**Alpha-mannosidase (MAN2A1) in Canis lupus [J9NRT0]**

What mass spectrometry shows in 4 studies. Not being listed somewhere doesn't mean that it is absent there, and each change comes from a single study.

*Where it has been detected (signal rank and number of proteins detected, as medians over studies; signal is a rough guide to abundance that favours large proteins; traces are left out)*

* cerebrospinal fluid — no. 500 of 1000 (1 study)
* endothelial colony-forming cells — no. 2300 of 7200 (1 study)
* mammary tumor — no. 1300 of 2000 (1 study)

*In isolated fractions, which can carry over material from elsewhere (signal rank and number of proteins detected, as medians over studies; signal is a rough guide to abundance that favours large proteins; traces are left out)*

* jejunum, mucus — no. 860 of 3500 (1 study)
* duodenum, mucus — no. 910 of 3300 (1 study)

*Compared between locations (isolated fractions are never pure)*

* pooled cerebrospinal fluid from dogs | SEC fraction 3 (EV-enriched) vs intact CSF | 5.9-fold lower (n=3)
* pooled cerebrospinal fluid from dogs | SEC fraction 3 vs SEC fraction 5 | 5.5-fold lower (n=3)